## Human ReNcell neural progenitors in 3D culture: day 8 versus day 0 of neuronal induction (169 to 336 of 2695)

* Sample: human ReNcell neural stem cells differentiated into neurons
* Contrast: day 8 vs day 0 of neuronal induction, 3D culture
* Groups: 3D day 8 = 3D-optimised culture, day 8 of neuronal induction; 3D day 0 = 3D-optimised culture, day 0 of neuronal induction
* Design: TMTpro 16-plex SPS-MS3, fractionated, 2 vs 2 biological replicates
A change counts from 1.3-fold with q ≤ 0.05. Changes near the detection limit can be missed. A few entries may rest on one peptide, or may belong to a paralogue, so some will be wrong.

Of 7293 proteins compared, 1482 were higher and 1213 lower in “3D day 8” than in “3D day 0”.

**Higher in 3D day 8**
{"Symbol": "CRABP1", "Accession": "P29762", "Fold": "3.7-fold", "Replicates agreeing": "2/2"}
{"Symbol": "PDGFC", "Accession": "Q9NRA1", "Fold": "3.7-fold", "Replicates agreeing": "2/2"}
{"Symbol": "GPM6A", "Accession": "P51674", "Fold": "3.7-fold", "Replicates agreeing": "2/2"}
{"Symbol": "ATP2B4", "Accession": "P23634", "Fold": "3.7-fold", "Replicates agreeing": "2/2"}
{"Symbol": "SLC8A2", "Accession": "Q9UPR5", "Fold": "3.7-fold", "Replicates agreeing": "2/2"}
{"Symbol": "SEMA3A", "Accession": "Q14563", "Fold": "3.7-fold", "Replicates agreeing": "2/2"}
{"Symbol": "METRN", "Accession": "Q9UJH8", "Fold": "3.7-fold", "Replicates agreeing": "2/2"}
{"Symbol": "NMNAT3", "Accession": "Q96T66", "Fold": "3.7-fold", "Replicates agreeing": "2/2"}
{"Symbol": "NDRG2", "Accession": "Q9UN36", "Fold": "3.7-fold", "Replicates agreeing": "2/2"}
{"Symbol": "COL18A1", "Accession": "P39060", "Fold": "3.7-fold", "Replicates agreeing": "2/2"}
{"Symbol": "ARSG", "Accession": "Q96EG1", "Fold": "3.7-fold", "Replicates agreeing": "2/2"}
{"Symbol": "MAP6", "Accession": "Q96JE9", "Fold": "3.6-fold", "Replicates agreeing": "2/2"}
{"Symbol": "ELAVL4", "Accession": "P26378", "Fold": "3.6-fold", "Replicates agreeing": "2/2"}
{"Symbol": "CHDH", "Accession": "Q8NE62", "Fold": "3.6-fold", "Replicates agreeing": "2/2"}
{"Symbol": "HTRA1", "Accession": "Q92743", "Fold": "3.6-fold", "Replicates agreeing": "2/2"}
{"Symbol": "NCOA6", "Accession": "Q14686", "Fold": "3.6-fold", "Replicates agreeing": "2/2"}
{"Symbol": "PPL", "Accession": "O60437", "Fold": "3.6-fold", "Replicates agreeing": "2/2"}
{"Symbol": "DIRAS2", "Accession": "Q96HU8", "Fold": "3.6-fold", "Replicates agreeing": "2/2"}
{"Symbol": "COL4A6", "Accession": "Q14031", "Fold": "3.5-fold", "Replicates agreeing": "2/2"}
{"Symbol": "AK4", "Accession": "P27144", "Fold": "3.5-fold", "Replicates agreeing": "2/2"}
{"Symbol": "DAG1", "Accession": "Q14118", "Fold": "3.5-fold", "Replicates agreeing": "2/2"}
{"Symbol": "SNTA1", "Accession": "Q13424", "Fold": "3.5-fold", "Replicates agreeing": "2/2"}
{"Symbol": "IGSF8", "Accession": "Q969P0", "Fold": "3.5-fold", "Replicates agreeing": "2/2"}
{"Symbol": "ALDH5A1", "Accession": "P51649", "Fold": "3.5-fold", "Replicates agreeing": "2/2"}
{"Symbol": "NCAM1", "Accession": "P13591", "Fold": "3.5-fold", "Replicates agreeing": "2/2"}
{"Symbol": "PRODH", "Accession": "O43272", "Fold": "3.5-fold", "Replicates agreeing": "2/2"}
{"Symbol": "PCDH8", "Accession": "O95206", "Fold": "3.4-fold", "Replicates agreeing": "2/2"}
{"Symbol": "CCN2", "Accession": "P29279", "Fold": "3.4-fold", "Replicates agreeing": "2/2"}
{"Symbol": "ASAH1", "Accession": "Q13510", "Fold": "3.4-fold", "Replicates agreeing": "2/2"}
{"Symbol": "SLC44A2", "Accession": "Q8IWA5", "Fold": "3.4-fold", "Replicates agreeing": "2/2"}
{"Symbol": "TTYH1", "Accession": "Q9H313", "Fold": "3.4-fold", "Replicates agreeing": "2/2"}
{"Symbol": "BMP1", "Accession": "P13497", "Fold": "3.4-fold", "Replicates agreeing": "2/2"}
{"Symbol": "GPM6B", "Accession": "Q13491", "Fold": "3.4-fold", "Replicates agreeing": "2/2"}
{"Symbol": "CAMK2G", "Accession": "Q13555", "Fold": "3.3-fold", "Replicates agreeing": "2/2"}
{"Symbol": "NRBP2", "Accession": "Q9NSY0", "Fold": "3.3-fold", "Replicates agreeing": "2/2"}
{"Symbol": "H1-0", "Accession": "P07305", "Fold": "3.3-fold", "Replicates agreeing": "2/2"}
{"Symbol": "PLPP3", "Accession": "O14495", "Fold": "3.3-fold", "Replicates agreeing": "2/2"}
{"Symbol": "ATP1A2", "Accession": "P50993", "Fold": "3.3-fold", "Replicates agreeing": "2/2"}
{"Symbol": "CNTFR", "Accession": "P26992", "Fold": "3.3-fold", "Replicates agreeing": "2/2"}
{"Symbol": "TMEM65", "Accession": "Q6PI78", "Fold": "3.2-fold", "Replicates agreeing": "2/2"}
{"Symbol": "PGM5", "Accession": "Q15124", "Fold": "3.2-fold", "Replicates agreeing": "2/2"}
{"Symbol": "SSC5D", "Accession": "A1L4H1", "Fold": "3.2-fold", "Replicates agreeing": "2/2"}
{"Symbol": "PLCD1", "Accession": "P51178", "Fold": "3.2-fold", "Replicates agreeing": "2/2"}
{"Symbol": "KBTBD11", "Accession": "O94819", "Fold": "3.2-fold", "Replicates agreeing": "2/2"}
{"Symbol": "FUCA1", "Accession": "P04066", "Fold": "3.2-fold", "Replicates agreeing": "2/2"}
{"Symbol": "PHLDA3", "Accession": "Q9Y5J5", "Fold": "3.2-fold", "Replicates agreeing": "2/2"}
{"Symbol": "PBXIP1", "Accession": "Q96AQ6", "Fold": "3.2-fold", "Replicates agreeing": "2/2"}
{"Symbol": "MASP1", "Accession": "P48740", "Fold": "3.2-fold", "Replicates agreeing": "2/2"}
{"Symbol": "RGMA", "Accession": "Q96B86", "Fold": "3.1-fold", "Replicates agreeing": "2/2"}
{"Symbol": "MTTP", "Accession": "P55157", "Fold": "3.1-fold", "Replicates agreeing": "2/2"}
{"Symbol": "CBFA2T3", "Accession": "O75081", "Fold": "3.1-fold", "Replicates agreeing": "2/2"}
{"Symbol": "ARHGEF37", "Accession": "A1IGU5", "Fold": "3.1-fold", "Replicates agreeing": "2/2"}
{"Symbol": "LYPD1", "Accession": "Q8N2G4", "Fold": "3.1-fold", "Replicates agreeing": "2/2"}
{"Symbol": "EFHD1", "Accession": "Q9BUP0", "Fold": "3.1-fold", "Replicates agreeing": "2/2"}
{"Symbol": "DCLK1", "Accession": "O15075", "Fold": "3.1-fold", "Replicates agreeing": "2/2"}
{"Symbol": "COL10A1", "Accession": "Q03692", "Fold": "3.1-fold", "Replicates agreeing": "2/2"}
{"Symbol": "TTYH2", "Accession": "Q9BSA4", "Fold": "3-fold", "Replicates agreeing": "2/2"}
{"Symbol": "GABBR2", "Accession": "O75899", "Fold": "3-fold", "Replicates agreeing": "2/2"}
{"Symbol": "ARSA", "Accession": "P15289", "Fold": "3-fold", "Replicates agreeing": "2/2"}
{"Symbol": "CD81", "Accession": "P60033", "Fold": "3-fold", "Replicates agreeing": "2/2"}
{"Symbol": "FMN2", "Accession": "Q9NZ56", "Fold": "3-fold", "Replicates agreeing": "2/2"}
{"Symbol": "HSPG2", "Accession": "P98160", "Fold": "3-fold", "Replicates agreeing": "2/2"}
{"Symbol": "OGFRL1", "Accession": "Q5TC84", "Fold": "3-fold", "Replicates agreeing": "2/2"}
{"Symbol": "GALNT17", "Accession": "Q6IS24", "Fold": "3-fold", "Replicates agreeing": "2/2"}
{"Symbol": "ADD3", "Accession": "Q9UEY8", "Fold": "3-fold", "Replicates agreeing": "2/2"}
{"Symbol": "IFIT2", "Accession": "P09913", "Fold": "3-fold", "Replicates agreeing": "2/2"}
{"Symbol": "IDUA", "Accession": "P35475", "Fold": "3-fold", "Replicates agreeing": "2/2"}
{"Symbol": "TMEM14C", "Accession": "Q9P0S9", "Fold": "2.9-fold", "Replicates agreeing": "2/2"}
{"Symbol": "CA8", "Accession": "P35219", "Fold": "2.9-fold", "Replicates agreeing": "2/2"}
{"Symbol": "ACYP2", "Accession": "P14621", "Fold": "2.9-fold", "Replicates agreeing": "2/2"}
{"Symbol": "CSAD", "Accession": "Q9Y600", "Fold": "2.9-fold", "Replicates agreeing": "2/2"}
{"Symbol": "GGT1", "Accession": "P19440", "Fold": "2.9-fold", "Replicates agreeing": "2/2"}
{"Symbol": "SPTB", "Accession": "P11277", "Fold": "2.9-fold", "Replicates agreeing": "2/2"}
{"Symbol": "NID1", "Accession": "P14543", "Fold": "2.9-fold", "Replicates agreeing": "2/2"}
{"Symbol": "WWC1", "Accession": "Q8IX03", "Fold": "2.9-fold", "Replicates agreeing": "2/2"}
{"Symbol": "ZMYND12", "Accession": "Q9H0C1", "Fold": "2.9-fold", "Replicates agreeing": "2/2"}
{"Symbol": "TK2", "Accession": "O00142", "Fold": "2.9-fold", "Replicates agreeing": "2/2"}
{"Symbol": "BMPR1B", "Accession": "O00238", "Fold": "2.9-fold", "Replicates agreeing": "2/2"}
{"Symbol": "OPHN1", "Accession": "O60890", "Fold": "2.9-fold", "Replicates agreeing": "2/2"}
{"Symbol": "ATP2B2", "Accession": "Q01814", "Fold": "2.8-fold", "Replicates agreeing": "2/2"}
{"Symbol": "ELAVL3", "Accession": "Q14576", "Fold": "2.8-fold", "Replicates agreeing": "2/2"}
{"Symbol": "PLSCR4", "Accession": "Q9NRQ2", "Fold": "2.8-fold", "Replicates agreeing": "2/2"}
{"Symbol": "CHST6", "Accession": "Q9GZX3", "Fold": "2.8-fold", "Replicates agreeing": "2/2"}
{"Symbol": "CPQ", "Accession": "Q9Y646", "Fold": "2.8-fold", "Replicates agreeing": "2/2"}

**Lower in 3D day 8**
{"Gene": "DSCC1", "Accession": "Q9BVC3", "Fold": "2.3-fold", "Replicates agreeing": "2/2"}
{"Gene": "CKS1B", "Accession": "P61024", "Fold": "2.3-fold", "Replicates agreeing": "2/2"}
{"Gene": "ITPRIP", "Accession": "Q8IWB1", "Fold": "2.3-fold", "Replicates agreeing": "2/2"}
{"Gene": "TFAP4", "Accession": "Q01664", "Fold": "2.3-fold", "Replicates agreeing": "2/2"}
{"Gene": "C11orf98", "Accession": "E9PRG8", "Fold": "2.3-fold", "Replicates agreeing": "2/2"}
{"Gene": "UHRF1", "Accession": "Q96T88", "Fold": "2.3-fold", "Replicates agreeing": "2/2"}
{"Gene": "OBI1", "Accession": "Q5W0B1", "Fold": "2.3-fold", "Replicates agreeing": "2/2"}
{"Gene": "SLX9", "Accession": "Q9NSI2", "Fold": "2.3-fold", "Replicates agreeing": "2/2"}
{"Gene": "TIMM8B", "Accession": "Q9Y5J9", "Fold": "2.3-fold", "Replicates agreeing": "2/2"}
{"Gene": "MCM7", "Accession": "P33993", "Fold": "2.3-fold", "Replicates agreeing": "2/2"}
{"Gene": "HOMER2", "Accession": "Q9NSB8", "Fold": "2.3-fold", "Replicates agreeing": "2/2"}
{"Gene": "CCDC86", "Accession": "Q9H6F5", "Fold": "2.3-fold", "Replicates agreeing": "2/2"}
{"Gene": "KNOP1", "Accession": "Q1ED39", "Fold": "2.3-fold", "Replicates agreeing": "2/2"}
{"Gene": "UIMC1", "Accession": "Q96RL1", "Fold": "2.3-fold", "Replicates agreeing": "2/2"}
{"Gene": "PJA2", "Accession": "O43164", "Fold": "2.3-fold", "Replicates agreeing": "2/2"}
{"Gene": "TES", "Accession": "Q9UGI8", "Fold": "2.3-fold", "Replicates agreeing": "2/2"}
{"Gene": "ZNF622", "Accession": "Q969S3", "Fold": "2.3-fold", "Replicates agreeing": "2/2"}
{"Gene": "MMP2", "Accession": "P08253", "Fold": "2.3-fold", "Replicates agreeing": "2/2"}
{"Gene": "RBBP4", "Accession": "Q09028", "Fold": "2.3-fold", "Replicates agreeing": "2/2"}
{"Gene": "PBX2", "Accession": "P40425", "Fold": "2.2-fold", "Replicates agreeing": "2/2"}
{"Gene": "WDR4", "Accession": "P57081", "Fold": "2.2-fold", "Replicates agreeing": "2/2"}
{"Gene": "POLR1G", "Accession": "O15446", "Fold": "2.2-fold", "Replicates agreeing": "2/2"}
{"Gene": "HNRNPAB", "Accession": "Q99729", "Fold": "2.2-fold", "Replicates agreeing": "2/2"}
{"Gene": "NPM3", "Accession": "O75607", "Fold": "2.2-fold", "Replicates agreeing": "2/2"}
{"Gene": "GTF2E1", "Accession": "P29083", "Fold": "2.2-fold", "Replicates agreeing": "2/2"}
{"Gene": "ZCCHC3", "Accession": "Q9NUD5", "Fold": "2.2-fold", "Replicates agreeing": "2/2"}
{"Gene": "CDC42EP3", "Accession": "Q9UKI2", "Fold": "2.2-fold", "Replicates agreeing": "2/2"}
{"Gene": "SUOX", "Accession": "P51687", "Fold": "2.2-fold", "Replicates agreeing": "2/2"}
{"Gene": "SET", "Accession": "Q01105", "Fold": "2.2-fold", "Replicates agreeing": "2/2"}
{"Gene": "MCM2", "Accession": "P49736", "Fold": "2.2-fold", "Replicates agreeing": "2/2"}
{"Gene": "FBLN1", "Accession": "P23142", "Fold": "2.2-fold", "Replicates agreeing": "2/2"}
{"Gene": "MCM4", "Accession": "P33991", "Fold": "2.2-fold", "Replicates agreeing": "2/2"}
{"Gene": "GLS", "Accession": "O94925", "Fold": "2.2-fold", "Replicates agreeing": "2/2"}
{"Gene": "MYCBP", "Accession": "Q99417", "Fold": "2.2-fold", "Replicates agreeing": "2/2"}
{"Gene": "CD109", "Accession": "Q6YHK3", "Fold": "2.2-fold", "Replicates agreeing": "2/2"}
{"Gene": "POLA1", "Accession": "P09884", "Fold": "2.2-fold", "Replicates agreeing": "2/2"}
{"Gene": "LYAR", "Accession": "Q9NX58", "Fold": "2.2-fold", "Replicates agreeing": "2/2"}
{"Gene": "POLR2F", "Accession": "P61218", "Fold": "2.2-fold", "Replicates agreeing": "2/2"}
{"Gene": "PTX3", "Accession": "P26022", "Fold": "2.2-fold", "Replicates agreeing": "2/2"}
{"Gene": "DPYD", "Accession": "Q12882", "Fold": "2.2-fold", "Replicates agreeing": "2/2"}
{"Gene": "HMMR", "Accession": "O75330", "Fold": "2.2-fold", "Replicates agreeing": "2/2"}
{"Gene": "ZYX", "Accession": "Q15942", "Fold": "2.1-fold", "Replicates agreeing": "2/2"}
{"Gene": "NCAPH", "Accession": "Q15003", "Fold": "2.1-fold", "Replicates agreeing": "2/2"}
{"Gene": "FAR1", "Accession": "Q8WVX9", "Fold": "2.1-fold", "Replicates agreeing": "2/2"}
{"Gene": "BUD23", "Accession": "O43709", "Fold": "2.1-fold", "Replicates agreeing": "2/2"}
{"Gene": "SHC1", "Accession": "P29353", "Fold": "2.1-fold", "Replicates agreeing": "2/2"}
{"Gene": "TRMT10A", "Accession": "Q8TBZ6", "Fold": "2.1-fold", "Replicates agreeing": "2/2"}
{"Gene": "CD320", "Accession": "Q9NPF0", "Fold": "2.1-fold", "Replicates agreeing": "2/2"}
{"Gene": "RPP21", "Accession": "Q9H633", "Fold": "2.1-fold", "Replicates agreeing": "2/2"}
{"Gene": "HMGB2", "Accession": "P26583", "Fold": "2.1-fold", "Replicates agreeing": "2/2"}
{"Gene": "CCDC85B", "Accession": "Q15834", "Fold": "2.1-fold", "Replicates agreeing": "2/2"}
{"Gene": "MZT2A", "Accession": "Q6P582", "Fold": "2.1-fold", "Replicates agreeing": "2/2"}
{"Gene": "FEN1", "Accession": "P39748", "Fold": "2.1-fold", "Replicates agreeing": "2/2"}
{"Gene": "MAX", "Accession": "P61244", "Fold": "2.1-fold", "Replicates agreeing": "2/2"}
{"Gene": "PRRC2B", "Accession": "Q5JSZ5", "Fold": "2.1-fold", "Replicates agreeing": "2/2"}
{"Gene": "PPT2", "Accession": "Q9UMR5", "Fold": "2.1-fold", "Replicates agreeing": "2/2"}
{"Gene": "EIF4B", "Accession": "P23588", "Fold": "2.1-fold", "Replicates agreeing": "2/2"}
{"Gene": "PAIP2", "Accession": "Q9BPZ3", "Fold": "2.1-fold", "Replicates agreeing": "2/2"}
{"Gene": "SCAF11", "Accession": "Q99590", "Fold": "2.1-fold", "Replicates agreeing": "2/2"}
{"Gene": "ZCCHC8", "Accession": "Q6NZY4", "Fold": "2.1-fold", "Replicates agreeing": "2/2"}
{"Gene": "RRS1", "Accession": "Q15050", "Fold": "2.1-fold", "Replicates agreeing": "2/2"}
{"Gene": "WBP4", "Accession": "O75554", "Fold": "2.1-fold", "Replicates agreeing": "2/2"}
{"Gene": "CENPX", "Accession": "A8MT69", "Fold": "2.1-fold", "Replicates agreeing": "2/2"}
{"Gene": "FRMPD1", "Accession": "Q5SYB0", "Fold": "2.1-fold", "Replicates agreeing": "2/2"}
{"Gene": "MDC1", "Accession": "Q14676", "Fold": "2.1-fold", "Replicates agreeing": "2/2"}
{"Gene": "CHTF18", "Accession": "Q8WVB6", "Fold": "2.1-fold", "Replicates agreeing": "2/2"}
{"Gene": "GPBP1L1", "Accession": "Q9HC44", "Fold": "2.1-fold", "Replicates agreeing": "2/2"}
{"Gene": "ZNF700", "Accession": "Q9H0M5", "Fold": "2.1-fold", "Replicates agreeing": "2/2"}
{"Gene": "BIRC5", "Accession": "O15392", "Fold": "2.1-fold", "Replicates agreeing": "2/2"}
{"Gene": "CHAF1B", "Accession": "Q13112", "Fold": "2.1-fold", "Replicates agreeing": "2/2"}
{"Gene": "APBA3", "Accession": "O96018", "Fold": "2.1-fold", "Replicates agreeing": "2/2"}
{"Gene": "CHCHD5", "Accession": "Q9BSY4", "Fold": "2.1-fold", "Replicates agreeing": "2/2"}
{"Gene": "POLK", "Accession": "Q9UBT6", "Fold": "2.1-fold", "Replicates agreeing": "2/2"}
{"Gene": "SERF2", "Accession": "P84101", "Fold": "2.1-fold", "Replicates agreeing": "2/2"}
{"Gene": "NCAPG", "Accession": "Q9BPX3", "Fold": "2.1-fold", "Replicates agreeing": "2/2"}
{"Gene": "EXOSC9", "Accession": "Q06265", "Fold": "2.1-fold", "Replicates agreeing": "2/2"}
{"Gene": "NDE1", "Accession": "Q9NXR1", "Fold": "2.1-fold", "Replicates agreeing": "2/2"}
{"Gene": "PSMG3", "Accession": "Q9BT73", "Fold": "2.1-fold", "Replicates agreeing": "2/2"}
{"Gene": "PSMC3IP", "Accession": "Q9P2W1", "Fold": "2.1-fold", "Replicates agreeing": "2/2"}
{"Gene": "RPL39", "Accession": "P62891", "Fold": "2.1-fold", "Replicates agreeing": "2/2"}
{"Gene": "MND1", "Accession": "Q9BWT6", "Fold": "2.1-fold", "Replicates agreeing": "2/2"}
{"Gene": "HAT1", "Accession": "O14929", "Fold": "2.1-fold", "Replicates agreeing": "2/2"}
{"Gene": "ZNF768", "Accession": "Q9H5H4", "Fold": "2.1-fold", "Replicates agreeing": "2/2"}
{"Gene": "DOP1A", "Accession": "Q5JWR5", "Fold": "2.1-fold", "Replicates agreeing": "2/2"}